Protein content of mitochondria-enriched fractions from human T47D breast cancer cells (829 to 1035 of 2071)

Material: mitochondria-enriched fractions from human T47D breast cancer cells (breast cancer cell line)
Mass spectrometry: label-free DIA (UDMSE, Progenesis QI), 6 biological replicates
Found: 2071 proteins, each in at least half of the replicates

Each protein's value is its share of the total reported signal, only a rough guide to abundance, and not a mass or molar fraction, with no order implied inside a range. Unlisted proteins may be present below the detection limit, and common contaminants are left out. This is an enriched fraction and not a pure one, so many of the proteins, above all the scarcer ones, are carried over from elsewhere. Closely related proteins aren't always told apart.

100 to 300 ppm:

| gene name | protein id | name |
| --- | --- | --- |
| AIFM1 | O95831 | Apoptosis-inducing factor 1, mitochondrial |
| AK3 | Q9UIJ7 | GTP:AMP phosphotransferase AK3, mitochondrial |
| HSP90AA2P | Q14568 | Heat shock protein HSP 90-alpha A2 |
| LPGAT1 | Q92604 | Acyl-CoA:lysophosphatidylglycerol acyltransferase 1 |
| SPATA31H1 | Q68DN1 | Spermatogenesis-associated protein 31H1 |
| TUBB4A | P04350 | Tubulin beta-4A chain |

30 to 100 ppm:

| gene | protein id | description |
| --- | --- | --- |
| ABCC12 | Q96J65 | ATP-binding cassette sub-family C member 12 |
| ABCC6 | O95255 | ATP-binding cassette sub-family C member 6 |
| ACACB | O00763 | Acetyl-CoA carboxylase 2 |
| ACAD10 | Q6JQN1 | Acyl-CoA dehydrogenase family member 10 |
| ACOT2/ACOT1 | P49753 | Acyl-coenzyme A thioesterase 2, mitochondrial |
| ACTN4 | O43707 | Alpha-actinin-4 |
| ADAMTS9 | Q9P2N4 | A disintegrin and metalloproteinase with thrombospondin motifs 9 |
| ADCY6 | O43306 | Adenylate cyclase type 6 |
| AGBL3 | Q8NEM8 | Cytosolic carboxypeptidase 3 |
| AKAP6 | Q13023 | A-kinase anchor protein 6 |
| ALDH1B1 | P30837 | Aldehyde dehydrogenase X, mitochondrial |
| ALDH1L2 | Q3SY69 | Mitochondrial 10-formyltetrahydrofolate dehydrogenase |
| ANKRD17 | O75179 | Ankyrin repeat domain-containing protein 17 |
| AP2A1 | O95782 | AP-2 complex subunit alpha-1 |
| APC | P25054 | Adenomatous polyposis coli protein |
| APMAP | Q9HDC9 | Adipocyte plasma membrane-associated protein |
| ARCN1 | P48444 | Coatomer subunit delta |
| ARL10 | Q8N8L6 | ADP-ribosylation factor-like protein 10 |
| ASXL3 | Q9C0F0 | Putative Polycomb group protein ASXL3 |
| ATAD5 | Q96QE3 | ATPase family AAA domain-containing protein 5 |
| ATP12A | P54707 | Potassium-transporting ATPase alpha chain 2 |
| ATP1B1 | P05026 | Sodium/potassium-transporting ATPase subunit beta-1 |
| ATXN2 | Q99700 | Ataxin-2 |
| ATXN7L1 | Q9ULK2 | Ataxin-7-like protein 1 |
| BRD1 | O95696 | Bromodomain-containing protein 1 |
| BRIP1 | Q9BX63 | Fanconi anemia group J protein |
| C17orf113 | A0A1B0GUU1 | Uncharacterized protein C17orf113 |
| CALM3/CALM1/CALM2 | P0DP25 | Calmodulin-3 |
| CAMK2A | Q9UQM7 | Calcium/calmodulin-dependent protein kinase type II subunit alpha |
| CAP1 | Q01518 | Adenylyl cyclase-associated protein 1 |
| CAPZA1 | P52907 | F-actin-capping protein subunit alpha-1 |
| CAV2 | P51636 | Caveolin-2 |
| CCDC24 | Q8N4L8 | Coiled-coil domain-containing protein 24 |
| CCDC47 | Q96A33 | PAT complex subunit CCDC47 |
| CCDC57 | Q2TAC2 | Coiled-coil domain-containing protein 57 |
| CCDC7 | Q96M83 | Coiled-coil domain-containing protein 7 |
| CEP128 | Q6ZU80 | Centrosomal protein of 128 kDa |
| CEP290 | O15078 | Centrosomal protein of 290 kDa |
| CEP350 | Q5VT06 | Centrosome-associated protein 350 |
| CFAP47 | Q6ZTR5 | Cilia- and flagella-associated protein 47 |
| CFAP58 | Q5T655 | Cilia- and flagella-associated protein 58 |
| CHCHD3 | Q9NX63 | MICOS complex subunit MIC19 |
| CHD6 | Q8TD26 | Chromodomain-helicase-DNA-binding protein 6 |
| CILP2 | Q8IUL8 | Cartilage intermediate layer protein 2 |
| CKAP5 | Q14008 | Cytoskeleton-associated protein 5 |
| CLIP4 | Q8N3C7 | CAP-Gly domain-containing linker protein 4 |
| CNGB1 | Q14028 | Cyclic nucleotide-gated channel beta-1 |
| CNOT1 | A5YKK6 | CCR4-NOT transcription complex subunit 1 |
| COL6A6 | A6NMZ7 | Collagen alpha-6(VI) chain |
| COL7A1 | Q02388 | Collagen alpha-1(VII) chain |
| COPA | P53621 | Coatomer subunit alpha |
| COPG1 | Q9Y678 | Coatomer subunit gamma-1 |
| CORO1C | Q9ULV4 | Coronin-1C |
| CTNNB1 | P35222 | Catenin beta-1 |
| CYB5R3 | P00387 | NADH-cytochrome b5 reductase 3 |
| DES | P17661 | Desmin |
| DHTKD1 | Q96HY7 | 2-oxoadipate dehydrogenase complex component E1 |
| DLG1 | Q12959 | Disks large homolog 1 |
| DLGAP4 | Q9Y2H0 | Disks large-associated protein 4 |
| DNAH12 | Q6ZR08 | Dynein axonemal heavy chain 12 |
| DNAJA1 | P31689 | DnaJ homolog subfamily A member 1 |
| DNAJC11 | Q9NVH1 | DnaJ homolog subfamily C member 11 |
| DPM1 | O60762 | Dolichol-phosphate mannosyltransferase subunit 1 |
| DSG2 | Q14126 | Desmoglein-2 |
| DSTYK | Q6XUX3 | Dual serine/threonine and tyrosine protein kinase |
| ECPAS | Q5VYK3 | Proteasome adapter and scaffold protein ECM29 |
| EIF5B | O60841 | Eukaryotic translation initiation factor 5B |
| EMC1 | Q8N766 | ER membrane protein complex subunit 1 |
| ERP29 | P30040 | Endoplasmic reticulum resident protein 29 |
| ETF1 | P62495 | Eukaryotic peptide chain release factor subunit 1 |
| FAM83H | Q6ZRV2 | Protein FAM83H |
| FARP2 | O94887 | FERM, ARHGEF and pleckstrin domain-containing protein 2 |
| FERMT2 | Q96AC1 | Fermitin family homolog 2 |
| GABBR1 | Q9UBS5 | Gamma-aminobutyric acid type B receptor subunit 1 |
| GANAB | Q14697 | Neutral alpha-glucosidase AB |
| GCC2 | Q8IWJ2 | GRIP and coiled-coil domain-containing protein 2 |
| GDI2 | P50395 | Rab GDP dissociation inhibitor beta |
| GHR | P10912 | Growth hormone receptor |
| GLIS1 | Q8NBF1 | Zinc finger protein GLIS1 |
| GOLGA2 | Q08379 | Golgin subfamily A member 2 |
| GOLIM4 | O00461 | Golgi integral membrane protein 4 |
| GTF3C1 | Q12789 | General transcription factor 3C polypeptide 1 |
| GTF3C5 | Q9Y5Q8 | General transcription factor 3C polypeptide 5 |
| H3C1/H3-4/H3C15 | P68431 | Histone H3.1 |
| HID1 | Q8IV36 | Protein HID1 |
| HNRNPDL | O14979 | Heterogeneous nuclear ribonucleoprotein D-like |
| HNRNPM | P52272 | Heterogeneous nuclear ribonucleoprotein M |
| HSD17B4 | P51659 | Peroxisomal multifunctional enzyme type 2 |
| HYOU1 | Q9Y4L1 | Hypoxia up-regulated protein 1 |
| IFT172 | Q9UG01 | Intraflagellar transport protein 172 homolog |
| ILF3 | Q12906 | Interleukin enhancer-binding factor 3 |
| IQSEC2 | Q5JU85 | IQ motif and SEC7 domain-containing protein 2 |
| JUP | P14923 | Junction plakoglobin |
| KHNYN | O15037 | Protein KHNYN |
| KIF15 | Q9NS87 | Kinesin-like protein KIF15 |
| LBR | Q14739 | Delta(14)-sterol reductase LBR |
| LRP2 | P98164 | Low-density lipoprotein receptor-related protein 2 |
| LRRC28 | Q86X40 | Leucine-rich repeat-containing protein 28 |
| LTN1 | O94822 | E3 ubiquitin-protein ligase listerin |
| MAP1A | P78559 | Microtubule-associated protein 1A |
| MAP3K9 | P80192 | Mitogen-activated protein kinase kinase kinase 9 |
| MDC1 | Q14676 | Mediator of DNA damage checkpoint protein 1 |
| MICOS13 | Q5XKP0 | MICOS complex subunit MIC13 |
| MRGBP | Q9NV56 | MRG/MORF4L-binding protein |
| MRPL23 | Q16540 | Large ribosomal subunit protein uL23m |
| MRPL39 | Q9NYK5 | Large ribosomal subunit protein mL39 |
| MRPS6 | P82932 | Small ribosomal subunit protein bS6m |
| MSN/ADAMTS20 | P26038 | Moesin |
| MTDH | Q86UE4 | Protein LYRIC |
| MTHFD1L | Q6UB35 | Monofunctional C1-tetrahydrofolate synthase, mitochondrial |
| MTM1 | Q13496 | Myotubularin |
| MTOR | P42345 | Serine/threonine-protein kinase mTOR |
| MYH7B | A7E2Y1 | Myosin-7B |
| MYO10 | Q9HD67 | Unconventional myosin-X |
| MYO15B | Q96JP2 | Unconventional myosin-XVB |
| MYO16 | Q9Y6X6 | Unconventional myosin-XVI |
| MYO18B | Q8IUG5 | Unconventional myosin-XVIIIb |
| MYO1B | O43795 | Unconventional myosin-Ib |
| NCAPD2 | Q15021 | Condensin complex subunit 1 |
| NDUFA9 | Q16795 | NADH dehydrogenase [ubiquinone] 1 alpha subcomplex subunit 9, mitochondrial |
| NGRN | Q9NPE2 | Neugrin |
| NHERF2 | Q15599 | Na(+)/H(+) exchange regulatory cofactor NHE-RF2 |
| NIN | Q8N4C6 | Ninein |
| NIPBL | Q6KC79 | Nipped-B-like protein |
| NUP214 | P35658 | Nuclear pore complex protein Nup214 |
| NUP98 | P52948 | Nuclear pore complex protein Nup98-Nup96 |
| OFD1 | O75665 | Centriole and centriolar satellite protein OFD1 |
| OGDH | Q02218 | 2-oxoglutarate dehydrogenase complex component E1 |
| PCBP1 | Q15365 | Poly(rC)-binding protein 1 |
| PCBP2 | Q15366 | Poly(rC)-binding protein 2 |
| PCNX1 | Q96RV3 | Pecanex-like protein 1 |
| PDS5A | Q29RF7 | Sister chromatid cohesion protein PDS5 homolog A |
| PEG3 | Q9GZU2 | Paternally-expressed gene 3 protein |
| PIDD1 | Q9HB75 | p53-induced death domain-containing protein 1 |
| PKHD1L1 | Q86WI1 | Fibrocystin-L |
| PKP3 | Q9Y446 | Plakophilin-3 |
| PLAA | Q9Y263 | Phospholipase A-2-activating protein |
| PLCB4 | Q15147 | 1-phosphatidylinositol 4,5-bisphosphate phosphodiesterase beta-4 |
| PLXND1 | Q9Y4D7 | Plexin-D1 |
| PMS1 | P54277 | PMS1 protein homolog 1 |
| PNKD | Q8N490 | Probable thioesterase PNKD |
| POM121C/POM121/POM121B/… | A8CG34 | Nuclear envelope pore membrane protein POM 121C |
| PPEF2 | O14830 | Serine/threonine-protein phosphatase with EF-hands 2 |
| PPOX | P50336 | Protoporphyrinogen oxidase |
| PPP1R13B | Q96KQ4 | Apoptosis-stimulating of p53 protein 1 |
| PRDM11 | Q9NQV5 | PR domain-containing protein 11 |
| PSMD5 | Q16401 | 26S proteasome non-ATPase regulatory subunit 5 |
| PTGFRN | Q9P2B2 | Prostaglandin F2 receptor negative regulator |
| RAB13 | P51153 | Ras-related protein Rab-13 |
| RAB1C | Q92928 | Putative Ras-related protein Rab-1C |
| RAD51AP2 | Q09MP3 | RAD51-associated protein 2 |
| RAP1A | P62834 | Ras-related protein Rap-1A |
| RASGRF2 | O14827 | Ras-specific guanine nucleotide-releasing factor 2 |
| RCC2 | Q9P258 | Protein RCC2 |
| RERE | Q9P2R6 | Arginine-glutamic acid dipeptide repeats protein |
| REV3L | O60673 | DNA polymerase zeta catalytic subunit |
| RHOA | P61586 | Transforming protein RhoA |
| RLF | Q13129 | Zinc finger protein Rlf |
| RPL23A | P62750 | Large ribosomal subunit protein uL23 |
| RPLP2/RPLP1 | P05387 | Large ribosomal subunit protein P2 |
| RTN4 | Q9NQC3 | Reticulon-4 |
| RTTN | Q86VV8 | Rotatin |
| RUBCN | Q92622 | Run domain Beclin-1-interacting and cysteine-rich domain-containing protein |
| SALL3 | Q9BXA9 | Sal-like protein 3 |
| SANBR | Q6NSI8 | SANT and BTB domain regulator of class switch recombination |
| SCARB2 | Q14108 | Lysosome membrane protein 2 |
| SEL1L | Q9UBV2 | Protein sel-1 homolog 1 |
| SEPTIN6 | Q14141 | Septin-6 |
| SF3A2 | Q15428 | Splicing factor 3A subunit 2 |
| SHMT1 | P34896 | Serine hydroxymethyltransferase, cytosolic |
| SIKE1 | Q9BRV8 | Suppressor of IKBKE 1 |
| SLC6A5 | Q9Y345 | Sodium- and chloride-dependent glycine transporter 2 |
| SLTM | Q9NWH9 | SAFB-like transcription modulator |
| SMC6 | Q96SB8 | Structural maintenance of chromosomes protein 6 |
| SMG1 | Q96Q15 | Serine/threonine-protein kinase SMG1 |
| SNX6 | Q9UNH7 | Sorting nexin-6 |
| SP100 | P23497 | Nuclear autoantigen Sp-100 |
| SPEN | Q96T58 | Msx2-interacting protein |
| SPTBN4 | Q9H254 | Spectrin beta chain, non-erythrocytic 4 |
| SRSF10 | O75494 | Serine/arginine-rich splicing factor 10 |
| STK10 | O94804 | Serine/threonine-protein kinase 10 |
| SYTL2 | Q9HCH5 | Synaptotagmin-like protein 2 |
| THBS2 | P35442 | Thrombospondin-2 |
| TIGD1 | Q96MW7 | Tigger transposable element-derived protein 1 |
| TNIP2 | Q8NFZ5 | TNFAIP3-interacting protein 2 |
| TNKS | O95271 | Poly [ADP-ribose] polymerase tankyrase-1 |
| TNKS1BP1 | Q9C0C2 | 182 kDa tankyrase-1-binding protein |
| TOP2A | P11388 | DNA topoisomerase 2-alpha |
| TPR | P12270 | Nucleoprotein TPR |
| TRIM28 | Q13263 | Transcription intermediary factor 1-beta |
| TRIM46 | Q7Z4K8 | Tripartite motif-containing protein 46 |
| TUBGCP6 | Q96RT7 | Gamma-tubulin complex component 6 |
| UBR4 | Q5T4S7 | E3 ubiquitin-protein ligase UBR4 |
| UFL1 | O94874 | E3 UFM1-protein ligase 1 |
| ULK2 | Q8IYT8 | Serine/threonine-protein kinase ULK2 |
| WDFY4 | Q6ZS81 | WD repeat- and FYVE domain-containing protein 4 |
| WDR11 | Q9BZH6 | WD repeat-containing protein 11 |
| WFS1 | O76024 | Wolframin |
| YWHAB | P31946 | 14-3-3 protein beta/alpha |
| ZMYM4 | Q5VZL5 | Zinc finger MYM-type protein 4 |
| ZNF225 | Q9UK10 | Zinc finger protein 225 |